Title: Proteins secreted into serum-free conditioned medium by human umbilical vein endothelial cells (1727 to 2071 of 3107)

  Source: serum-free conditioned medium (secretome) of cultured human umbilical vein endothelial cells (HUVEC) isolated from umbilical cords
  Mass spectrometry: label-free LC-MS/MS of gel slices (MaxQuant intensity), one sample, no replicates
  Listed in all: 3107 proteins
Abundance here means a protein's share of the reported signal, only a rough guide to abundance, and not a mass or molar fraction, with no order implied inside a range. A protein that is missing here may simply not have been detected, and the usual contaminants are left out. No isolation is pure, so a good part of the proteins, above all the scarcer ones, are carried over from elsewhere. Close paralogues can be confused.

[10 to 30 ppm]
gene_name,protein_name,known_location
ABCC1,Multidrug resistance-associated protein 1,cell membrane and basolateral cell membrane
ABCF1,ATP-binding cassette sub-family F member 1,cytoplasm and nucleus
ABHD10,"Palmitoyl-protein thioesterase ABHD10, mitochondrial",mitochondrion
ABI1,Abl interactor 1,cytoplasm and nucleus
ABR,Active breakpoint cluster region-related protein,cell projection and dendritic spine
ACOT1/ACOT2,Acyl-coenzyme A thioesterase 1,cytoplasm and cytosol
ACOT13,Acyl-coenzyme A thioesterase 13,cytoplasm and cytosol
ANGPT2,Angiopoietin-2,secreted
AP1G2,AP-1 complex subunit gamma-like 2,Golgi and cytoplasmic vesicle membrane
AP1S1,AP-1 complex subunit sigma-1A,Golgi and cytoplasmic vesicle membrane
AP3S1,AP-3 complex subunit sigma-1,Golgi and cytoplasmic vesicle membrane
APCS,Serum amyloid P-component,secreted
ATP6V0D1,V-type proton ATPase subunit d 1,membrane and lysosome
ATP6V1D,V-type proton ATPase subunit D,membrane and cytoplasmic vesicle
CD2AP,CD2-associated protein,cytoplasm and cytoskeleton
CLNS1A,Methylosome subunit pICln,cytoplasm and cytosol
CNPY2,Protein canopy homolog 2,endoplasmic reticulum
COPS7B,COP9 signalosome complex subunit 7b,cytoplasm and nucleus
CSNK1A1,Casein kinase I isoform alpha,cytoplasm and cytoskeleton
CSTB,Cystatin-B,cytoplasm and nucleus
CSTF3,Cleavage stimulation factor subunit 3,nucleus
CTHRC1,Collagen triple helix repeat-containing protein 1,secreted and extracellular space
CTSF,Cathepsin F,lysosome
DCTN6,Dynactin subunit 6,cytoplasm and cytoskeleton
DCUN1D1,DCN1-like protein 1,nucleus and cytoplasm
DCXR,L-xylulose reductase,membrane
DDX23,Probable ATP-dependent RNA helicase DDX23,nucleus and chromosome
DECR1,"2,4-dienoyl-CoA reductase [(3E)-enoyl-CoA-producing], mitochondrial",mitochondrion
DEK,Protein DEK,nucleus
DENND10/DENND10P1,DENN domain-containing protein 10,late endosome
DES,Desmin,cytoplasm and myofibril
DKC1,H/ACA ribonucleoprotein complex subunit DKC1,nucleus and nucleolus
DLG1,Disks large homolog 1,cell membrane and basolateral cell membrane
DLGAP4,Disks large-associated protein 4,membrane
DNAJC7,DnaJ homolog subfamily C member 7,cytoplasm and nucleus
DNMBP,Dynamin-binding protein,cytoplasm and Golgi
DNPH1,5-hydroxymethyl-dUMP N-hydrolase,cytoplasm and nucleus
DST,Dystonin,cytoplasm and cytoskeleton
DYNLRB1/DYNLRB2,Dynein light chain roadblock-type 1,cytoplasm and cytoskeleton
EEF1A2,Elongation factor 1-alpha 2,endoplasmic reticulum
EEF1E1,Eukaryotic translation elongation factor 1 epsilon-1,cytoplasm and cytosol
EIF4G2,Eukaryotic translation initiation factor 4 gamma 2,
EPN2,Epsin-2,cytoplasm and cytoplasmic vesicle
EPS15L1,Epidermal growth factor receptor substrate 15-like 1,cell membrane and nucleus
ERH,Enhancer of rudimentary homolog,nucleus
FAM107B,Protein FAM107B,
FKBP2,Peptidyl-prolyl cis-trans isomerase FKBP2,endoplasmic reticulum
FXR1,RNA-binding protein FXR1,cytoplasm and cytoplasmic ribonucleoprotein granule
GIT1,ARF GTPase-activating protein GIT1,cytoplasm and synapse
GLCE,D-glucuronyl C5-epimerase,Golgi
GLTP,Glycolipid transfer protein,cytoplasm
GOLGA3,Golgin subfamily A member 3,cytoplasm and Golgi
GORASP2,Golgi reassembly-stacking protein 2,Golgi and endoplasmic reticulum
GSTK1,Glutathione S-transferase kappa 1,peroxisome
HCFC1,Host cell factor 1,cytoplasm and nucleus
HDAC2,Histone deacetylase 2,nucleus and cytoplasm
HDGFL2,Hepatoma-derived growth factor-related protein 2,nucleus and cytoplasm
KIAA0319L,Dyslexia-associated protein KIAA0319-like protein,cytoplasmic granule membrane and Golgi
LARP1,La-related protein 1,cytoplasm and cytoplasmic granule
LDLR,Low-density lipoprotein receptor,cell membrane and membrane
LFNG,"Beta-1,3-N-acetylglucosaminyltransferase lunatic fringe",Golgi
LGALS9,Galectin-9,cytoplasm and nucleus
LYZ,Lysozyme C,secreted
MARCKSL1,MARCKS-related protein,cytoplasm and cytoskeleton
MATN3,Matrilin-3,secreted
MFNG,"Beta-1,3-N-acetylglucosaminyltransferase manic fringe",Golgi
MTMR9,Myotubularin-related protein 9,cytoplasm and cell projection
MVP,Major vault protein,cytoplasm and nucleus
NCBP1,Nuclear cap-binding protein subunit 1,nucleus and cytoplasm
NDRG1,Protein NDRG1,cytoplasm and cytosol
NOP56,Nucleolar protein 56,nucleus and nucleolus
NRBP1,Nuclear receptor-binding protein,cytoplasm and cell cortex
ORM1,Alpha-1-acid glycoprotein 1,secreted
OS9,Protein OS-9,endoplasmic reticulum
PDCD6,Programmed cell death protein 6,endoplasmic reticulum and cytoplasmic vesicle
PFDN6,Prefoldin subunit 6,
PGRMC2,Membrane-associated progesterone receptor component 2,membrane and nucleus
PPFIBP1,Liprin-beta-1,cytoplasm and cell cortex
PPIF,"Peptidyl-prolyl cis-trans isomerase F, mitochondrial",mitochondrion
PPP1R12A,Protein phosphatase 1 regulatory subunit 12A,cytoplasm and cytoskeleton
PPP1R18,Phostensin,cytoplasm and cytoskeleton
PPP1R2B/PPP1R2,Protein phosphatase inhibitor 2 family member B,
PSMD14,26S proteasome non-ATPase regulatory subunit 14,
PSPC1,Paraspeckle component 1,nucleus and nucleolus
PYCARD,Apoptosis-associated speck-like protein containing a CARD,cytoplasm and inflammasome
RABEPK,Rab9 effector protein with kelch motifs,cytoplasm and endosome membrane
RAI14,Ankycorbin,cytoplasm and cytoskeleton
RBBP9,Serine hydrolase RBBP9,
RBM12,RNA-binding protein 12,nucleus
RBM4/RBM4B,RNA-binding protein 4,nucleus and nucleolus
RPL14,Large ribosomal subunit protein eL14,cytoplasm
RPL19,Large ribosomal subunit protein eL19,cytoplasm
RPL4,Large ribosomal subunit protein uL4,cytoplasm
RPL6,Large ribosomal subunit protein eL6,cytoplasm and cytosol
RPL8,Large ribosomal subunit protein uL2,cytoplasm
RPL9,Large ribosomal subunit protein uL6,cytoplasm
RPS14,Small ribosomal subunit protein uS11,cytoplasm and nucleus
RPS25,Small ribosomal subunit protein eS25,cytoplasm
RRAS,Ras-related protein R-Ras,cell membrane
RRM2,Ribonucleoside-diphosphate reductase subunit M2,cytoplasm and nucleus
RRM2B,Ribonucleoside-diphosphate reductase subunit M2 B,cytoplasm and nucleus
S100A11,Protein S100-A11,cytoplasm and nucleus
SCARF1,Scavenger receptor class F member 1,membrane
SCP2,Sterol carrier protein 2,peroxisome and cytoplasm
SEC23B,Protein transport protein Sec23B,cytoplasmic vesicle and copii-coated vesicle membrane
SEMA3D,Semaphorin-3D,secreted
SH3BGRL,Adapter SH3BGRL,cytoplasm and cytosol
SH3BGRL3,SH3 domain-binding glutamic acid-rich-like protein 3,cytoplasm and cytosol
SKIC3,Superkiller complex protein 3,cytoplasm and nucleus
SLC16A1,Monocarboxylate transporter 1,cell membrane and basolateral cell membrane
SMAP,Small acidic protein,
SMU1,WD40 repeat-containing protein SMU1,cytoplasm and nucleus
SNCG,Gamma-synuclein,cytoplasm and perinuclear region
SNRPE,Small nuclear ribonucleoprotein E,cytoplasm and cytosol
SORBS3,Vinexin,cell junction and cytoplasm
SRRT,Serrate RNA effector molecule homolog,nucleus and nucleoplasm
STUB1,E3 ubiquitin-protein ligase CHIP,cytoplasm and nucleus
SUMF2,Inactive C-alpha-formylglycine-generating enzyme 2,endoplasmic reticulum
SUPT6H,Transcription elongation factor SPT6,nucleus
TAX1BP3,Tax1-binding protein 3,cytoplasm and nucleus
TBC1D13,TBC1 domain family member 13,membrane and cytoplasm
TPST1,Protein-tyrosine sulfotransferase 1,Golgi
TRIOBP,TRIO and F-actin-binding protein,nucleus and cytoplasm
TRIP10,Cdc42-interacting protein 4,cytoplasm and cytoskeleton
TUBA4A,Tubulin alpha-4A chain,cytoplasm and cytoskeleton
UCHL5,Ubiquitin carboxyl-terminal hydrolase isozyme L5,cytoplasm and nucleus
UQCRC1,"Cytochrome b-c1 complex subunit 1, mitochondrial",mitochondrion
VPS33A,Vacuolar protein sorting-associated protein 33A,cytoplasmic vesicle and late endosome membrane
VPS45,Vacuolar protein sorting-associated protein 45,Golgi and endosome membrane
WDR12,Ribosome biogenesis protein WDR12,nucleus and nucleolus
WDR45B,WD repeat domain phosphoinositide-interacting protein 3,preautophagosomal structure and lysosome

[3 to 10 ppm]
gene_name,name,known_location
A1BG,Alpha-1B-glycoprotein,secreted
AAMP,Angio-associated migratory cell protein,cell membrane and cytoplasm
ABCF2,ATP-binding cassette sub-family F member 2,
ACE,Angiotensin-converting enzyme,cell membrane and cytoplasm
ACTR1B,Beta-centractin,cytoplasm and cytoskeleton
ADAM19,Disintegrin and metalloproteinase domain-containing protein 19,membrane
ADAMTS7,A disintegrin and metalloproteinase with thrombospondin motifs 7,secreted and extracellular space
ADD1,Alpha-adducin,cytoplasm and cytoskeleton
AKT1,RAC-alpha serine/threonine-protein kinase,cytoplasm and nucleus
AMPH,Amphiphysin,cytoplasmic vesicle and secretory vesicle
ANXA4,Annexin A4,zymogen granule membrane
AP1S2,AP-1 complex subunit sigma-2,Golgi and cytoplasmic vesicle membrane
ARHGEF7,Rho guanine nucleotide exchange factor 7,cell junction and focal adhesion
ARMC10,Armadillo repeat-containing protein 10,endoplasmic reticulum and mitochondrion
ARMCX3,Armadillo repeat-containing X-linked protein 3,mitochondrion and cytoplasm
ASAH1,Acid ceramidase,lysosome and secreted
ASAP2,"Arf-GAP with SH3 domain, ANK repeat and PH domain-containing protein 2",cytoplasm and Golgi
ASNS,Asparagine synthetase [glutamine-hydrolyzing],
ATG5,Autophagy protein 5,cytoplasm and preautophagosomal structure membrane
AZGP1,Zinc-alpha-2-glycoprotein,secreted
BABAM2,BRISC and BRCA1-A complex member 2,cytoplasm and nucleus
BANF1,Barrier-to-autointegration factor,nucleus and chromosome
BLM,RecQ-like DNA helicase BLM,nucleus
C1RL,Complement C1r subcomponent-like protein,secreted
CA12,Carbonic anhydrase 12,membrane and cell membrane
CASK,Peripheral plasma membrane protein CASK,nucleus and cytoplasm
CCAR2,Cell cycle and apoptosis regulator protein 2,nucleus and cytoplasm
CDC42BPB,Serine/threonine-protein kinase MRCK beta,cytoplasm and cell membrane
CDH1,Cadherin-1,cell junction and adherens junction
CDK5RAP3,CDK5 regulatory subunit-associated protein 3,endoplasmic reticulum and cytoplasm
CFAP20,Cilia- and flagella-associated protein 20,nucleus and cytoplasm
CHCHD4,Mitochondrial intermembrane space import and assembly protein 40,mitochondrion
CHLSN,Protein cholesin,secreted
CLEC3B,Tetranectin,secreted
CPNE3,Copine-3,nucleus and cytoplasm
CPSF1,Cleavage and polyadenylation specificity factor subunit 1,nucleus and nucleoplasm
CSF3,Granulocyte colony-stimulating factor,secreted
CTBP2,C-terminal-binding protein 2,nucleus and synapse
CTPS2,CTP synthase 2,
CTSO,Cathepsin O,lysosome
CUL4A,Cullin-4A,
DCBLD1,"Discoidin, CUB and LCCL domain-containing protein 1",membrane
DHX36,ATP-dependent DNA/RNA helicase DHX36,nucleus and cytoplasm
DNAJA2,DnaJ homolog subfamily A member 2,membrane
DNAJB9,DnaJ homolog subfamily B member 9,endoplasmic reticulum
DNASE1L1,Deoxyribonuclease-1-like 1,endoplasmic reticulum
DNM2,Dynamin-2,cytoplasm and cytoskeleton
DPCD,Protein DPCD,
DYNLL1,"Dynein light chain 1, cytoplasmic",cytoplasm and cytoskeleton
EFL1,Elongation factor-like GTPase 1,
EFNB1,Ephrin-B1,cell membrane and membrane raft
EFNB2,Ephrin-B2,cell membrane and cell junction
EIF2AK2,"Interferon-induced, double-stranded RNA-activated protein kinase",cytoplasm and nucleus
EIF2B2,Translation initiation factor eIF2B subunit beta,cytoplasm and cytosol
EIF2B5,Translation initiation factor eIF2B subunit epsilon,cytoplasm and cytosol
EIPR1,EARP and GARP complex-interacting protein 1,Golgi
ELMO1,Engulfment and cell motility protein 1,cytoplasm and cell membrane
EML1,Echinoderm microtubule-associated protein-like 1,cytoplasm and perinuclear region
EPN1,Epsin-1,cytoplasm and cell membrane
EXOC5,Exocyst complex component 5,cytoplasm and midbody
EXOSC9,Exosome complex component RRP45,cytoplasm and nucleus
FAM20C,Extracellular serine/threonine protein kinase FAM20C,Golgi and secreted
FGD4,"FYVE, RhoGEF and PH domain-containing protein 4",cytoplasm and cytoskeleton
FGFRL1,Fibroblast growth factor receptor-like 1,membrane
FNBP1,Formin-binding protein 1,cytoplasm and cytoskeleton
FNTB,Protein farnesyltransferase subunit beta,
FUCA1,Tissue alpha-L-fucosidase,lysosome
GAA,Lysosomal alpha-glucosidase,lysosome
GALK1,Galactokinase,
GIT2,ARF GTPase-activating protein GIT2,
GLRX,Glutaredoxin-1,cytoplasm
GMDS,"GDP-mannose 4,6 dehydratase",
GOLGA1,Golgin subfamily A member 1,Golgi and cytoplasmic vesicle
GPC1,Glypican-1,cell membrane and endosome
GRWD1,Glutamate-rich WD repeat-containing protein 1,nucleus and nucleolus
GSK3A,Glycogen synthase kinase-3 alpha,
GSK3B,Glycogen synthase kinase-3 beta,cytoplasm and nucleus
GXYLT1,Glucoside xylosyltransferase 1,membrane
H2BC21/H2BC3/H2BC17/…,Histone H2B type 2-E,nucleus and chromosome
HADHA,"Trifunctional enzyme subunit alpha, mitochondrial",mitochondrion
HOMER3,Homer protein homolog 3,cytoplasm and postsynaptic density
HSD17B4,Peroxisomal multifunctional enzyme type 2,peroxisome
IGBP1,Immunoglobulin-binding protein 1,cytoplasm
IMMT,MICOS complex subunit MIC60,mitochondrion
INTS2,Integrator complex subunit 2,nucleus and cytoplasm
IRF6,Interferon regulatory factor 6,nucleus and cytoplasm
ISYNA1,Inositol-3-phosphate synthase 1,cytoplasm
ITGA2,Integrin alpha-2,membrane
ITGB3,Integrin beta-3,cell membrane and cell projection
LIN7C/LIN7A,Protein lin-7 homolog C,cell membrane and basolateral cell membrane
LIPG,Endothelial lipase,secreted
LRRC20,Leucine-rich repeat-containing protein 20,
LRRC40,Leucine-rich repeat-containing protein 40,
LSM12,Protein LSM12,cytoplasm
MAN1B1,"Endoplasmic reticulum mannosyl-oligosaccharide 1,2-alpha-mannosidase",endoplasmic reticulum
MAPKAPK2,MAP kinase-activated protein kinase 2,cytoplasm and nucleus
MATR3,Matrin-3,nucleus
MBNL1,Muscleblind-like protein 1,nucleus and cytoplasm
MEGF6,Multiple epidermal growth factor-like domains protein 6,secreted
MOV10,Helicase MOV-10,cytoplasm and p-body
MPRIP,Myosin phosphatase Rho-interacting protein,cytoplasm and cytoskeleton
MTM1,Myotubularin,cytoplasm and cell membrane
MTMR6,"Phosphatidylinositol-3,5-bisphosphate 3-phosphatase MTMR6",cytoplasm and endoplasmic reticulum
MX1,Interferon-induced GTP-binding protein Mx1,cytoplasm and endoplasmic reticulum
NAXD,ATP-dependent (S)-NAD(P)H-hydrate dehydratase,mitochondrion
NCK1,SH2/SH3 adapter protein NCK1,cytoplasm and endoplasmic reticulum
NECTIN1,Nectin-1,cell membrane and cell junction
NF2,Merlin,cell projection and filopodium membrane
NFU1,"NFU1 iron-sulfur cluster scaffold homolog, mitochondrial",mitochondrion and cytoplasm
NLE1,Notchless protein homolog 1,nucleus and nucleolus
NLGN1,Neuroligin-1,cell membrane and postsynaptic density
NOTCH2,Neurogenic locus notch homolog protein 2,cell membrane and nucleus
NUDT3,Diphosphoinositol polyphosphate phosphohydrolase 1,cytoplasm and nucleus
NUDT9,"ADP-ribose pyrophosphatase, mitochondrial",mitochondrion
NUP54,Nucleoporin p54,nucleus and nuclear pore complex
PALM2AKAP2,PALM2-AKAP2 fusion protein,apical cell membrane
PARVB,Beta-parvin,cell junction and focal adhesion
PAXX,Protein PAXX,nucleus and chromosome
PDCD1LG2,Programmed cell death 1 ligand 2,secreted and endomembrane system
PDPR,"Pyruvate dehydrogenase phosphatase regulatory subunit, mitochondrial",mitochondrion
PEAR1,Platelet endothelial aggregation receptor 1,cell membrane and cell projection
PFDN1,Prefoldin subunit 1,
PGGT1B,Geranylgeranyl transferase type-1 subunit beta,
PI4KA,Phosphatidylinositol 4-kinase alpha,cytoplasm and cell membrane
PLCH1,"1-phosphatidylinositol 4,5-bisphosphate phosphodiesterase eta-1",cytoplasm and membrane
PLXDC2,Plexin domain-containing protein 2,membrane
POGLUT3,Protein O-glucosyltransferase 3,endoplasmic reticulum
POLR2B,DNA-directed RNA polymerase II subunit RPB2,nucleus
POR,NADPH--cytochrome P450 reductase,endoplasmic reticulum
PPIC,Peptidyl-prolyl cis-trans isomerase C,cytoplasm
PPP2R5E,Serine/threonine-protein phosphatase 2A 56 kDa regulatory subunit epsilon isoform,cytoplasm
PPT2,Lysosomal thioesterase PPT2,lysosome
PRP4K,Serine/threonine-protein kinase PRP4 homolog,nucleus and chromosome
PRPF4,U4/U6 small nuclear ribonucleoprotein Prp4,nucleus
PRPSAP2,Phosphoribosyl pyrophosphate synthase-associated protein 2,
PSTPIP2,Proline-serine-threonine phosphatase-interacting protein 2,cytoplasm and membrane
PTPN23,Tyrosine-protein phosphatase non-receptor type 23,nucleus and cytoplasm
PTRHD1,Putative peptidyl-tRNA hydrolase PTRHD1,
PURA,Transcriptional activator protein Pur-alpha,nucleus
PYCR1,"Pyrroline-5-carboxylate reductase 1, mitochondrial",mitochondrion
QNG1,Queuosine 5'-phosphate N-glycosylase/hydrolase,
RAB21,Ras-related protein Rab-21,endoplasmic reticulum and Golgi
RABIF,Guanine nucleotide exchange factor MSS4,
RAC2,Ras-related C3 botulinum toxin substrate 2,cytoplasm
RANBP2,E3 SUMO-protein ligase RanBP2,nucleus and nuclear pore complex
RASIP1,Ras-interacting protein 1,cytoplasm and perinuclear region
RBM25,RNA-binding protein 25,nucleus and cytoplasm
REEP5,Receptor expression-enhancing protein 5,endoplasmic reticulum and sarcoplasmic reticulum membrane
RGMB,Repulsive guidance molecule B,cell membrane and membrane raft
RHOB,Rho-related GTP-binding protein RhoB,late endosome membrane and cell membrane
ROCK1,Rho-associated protein kinase 1,cytoplasm and cytoskeleton
RP2,Protein XRP2,cell membrane and cell projection
RPA1,Replication protein A 70 kDa DNA-binding subunit,nucleus and pml body
RPL18A,Large ribosomal subunit protein eL20,cytoplasm
RPL26,Large ribosomal subunit protein uL24,cytoplasm
RPL3,Large ribosomal subunit protein uL3,nucleus and nucleolus
RPL31,Large ribosomal subunit protein eL31,cytoplasm
RPL35,Large ribosomal subunit protein uL29,cytoplasm
RRAS2,Ras-related protein R-Ras2,cell membrane and Golgi
S100A16,Protein S100-A16,nucleus and nucleolus
SAFB2,Scaffold attachment factor B2,cytoplasm and nucleus
SCYL2,SCY1-like protein 2,cytoplasmic vesicle and clathrin-coated vesicle
SEC23IP,SEC23-interacting protein,cytoplasmic vesicle and copii-coated vesicle membrane
SEC24B,Protein transport protein Sec24B,cytoplasmic vesicle and copii-coated vesicle membrane
SEPTIN5,Septin-5,cytoplasm and cytoskeleton
SETD3,Actin-histidine N-methyltransferase,cytoplasm and nucleus
SHPK,Sedoheptulokinase,cytoplasm
SLC25A10,,
SLC29A1,Equilibrative nucleoside transporter 1,basolateral cell membrane and apical cell membrane
SMC1A,Structural maintenance of chromosomes protein 1A,nucleus and chromosome
SNF8,Vacuolar-sorting protein SNF8,cytoplasm and endosome membrane
SNX1,Sorting nexin-1,endosome membrane and Golgi
SNX9,Sorting nexin-9,cytoplasmic vesicle membrane and cell membrane
SRA1,Steroid receptor RNA activator 1,nucleus and cytoplasm
SRP54,Signal recognition particle subunit SRP54,nucleus and cytoplasm
SRP68,Signal recognition particle subunit SRP68,cytoplasm and nucleus
ST3GAL1,"CMP-N-acetylneuraminate-beta-galactosamide-alpha-2,3-sialyltransferase 1",Golgi and secreted
STAM,Signal transducing adapter molecule 1,cytoplasm and early endosome membrane
SUCLA2,"Succinate--CoA ligase [ADP-forming] subunit beta, mitochondrial",mitochondrion
SUMF1,Formylglycine-generating enzyme,endoplasmic reticulum
TARDBP,TAR DNA-binding protein 43,nucleus and cytoplasm
TCEA1,Transcription elongation factor A protein 1,nucleus
TGOLN2,Trans-Golgi network integral membrane protein 2,cell membrane and Golgi
THRAP3,Thyroid hormone receptor-associated protein 3,nucleus and nucleoplasm
THYN1,Thymocyte nuclear protein 1,nucleus
TJP1,Tight junction protein 1,cell membrane and cell junction
TMED10,Transmembrane emp24 domain-containing protein 10,endoplasmic reticulum and Golgi
TNKS1BP1,182 kDa tankyrase-1-binding protein,nucleus and cytoplasm
TOLLIP,Toll-interacting protein,cytoplasm and endosome
TPMT,Thiopurine S-methyltransferase,cytoplasm
TRIM21,E3 ubiquitin-protein ligase TRIM21,cytoplasm and cytoplasmic vesicle
TRMT1,tRNA (guanine(26)-N(2))-dimethyltransferase,mitochondrion and nucleus
TRNT1,"CCA tRNA nucleotidyltransferase 1, mitochondrial",mitochondrion and cytoplasm
TSG101,Tumor susceptibility gene 101 protein,cytoplasm and early endosome membrane
TSPAN14,Tetraspanin-14,cell membrane
TTC1,Tetratricopeptide repeat protein 1,
TUBG1/TUBG2,Tubulin gamma-1 chain,cytoplasm and cytoskeleton
U2AF1,Splicing factor U2AF 35 kDa subunit,nucleus
UBA5,Ubiquitin-like modifier-activating enzyme 5,cytoplasm and nucleus
UBE4A,Ubiquitin conjugation factor E4 A,cytoplasm
UBXN1,UBX domain-containing protein 1,cytoplasm
UBXN4,UBX domain-containing protein 4,endoplasmic reticulum and nucleus
UEVLD,Ubiquitin-conjugating enzyme E2 variant 3,
UMPS,Uridine 5'-monophosphate synthase,
USP10,Ubiquitin carboxyl-terminal hydrolase 10,cytoplasm and nucleus
VPS28,Vacuolar protein sorting-associated protein 28 homolog,cell membrane and late endosome membrane
VWA5A,von Willebrand factor A domain-containing protein 5A,
WASF2,Actin-binding protein WASF2,cytoplasm and cytoskeleton
WASHC4,WASH complex subunit 4,early endosome
WBP2,WW domain-binding protein 2,cytoplasm and nucleus
WDFY3,WD repeat and FYVE domain-containing protein 3,nucleus and cytoplasm
WDR43,WD repeat-containing protein 43,nucleus and nucleolus
XRN2,5'-3' exoribonuclease 2,nucleus and nucleolus
ZFPL1,Zinc finger protein-like 1,Golgi